Saccharomyces cerevisiae YER134C Putative magnesium-dependent phosphatase YER134C

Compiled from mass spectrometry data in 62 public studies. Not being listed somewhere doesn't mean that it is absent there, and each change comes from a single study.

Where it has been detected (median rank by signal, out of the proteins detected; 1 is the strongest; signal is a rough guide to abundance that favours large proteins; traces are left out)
• cultured cells  #1400 of 3400 (60 studies, middle half 1100 to 1700)
• meiotic cells  #1700 of 2600 (1 study)

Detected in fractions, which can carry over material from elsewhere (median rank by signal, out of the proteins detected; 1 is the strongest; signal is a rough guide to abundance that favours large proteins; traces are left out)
• cultured cells, soluble fraction  #620 of 2700 (1 study)

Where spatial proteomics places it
• cytosol  yeast cells

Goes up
• Saccharomyces cerevisiae cells; 42 °C for 60 min vs 25 °C, Hsf1-depleted Msn2/4-deleted cells: 4.8-fold (n=3)
• Saccharomyces cerevisiae cells; 37 °C for 60 min vs 25 °C, Hsf1-depleted Msn2/4-deleted cells: 4.9-fold (n=3)

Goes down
• whole cells of Saccharomyces cerevisiae strain BY4741; oleate vs glucose as carbon source: 1.6-fold (n=4)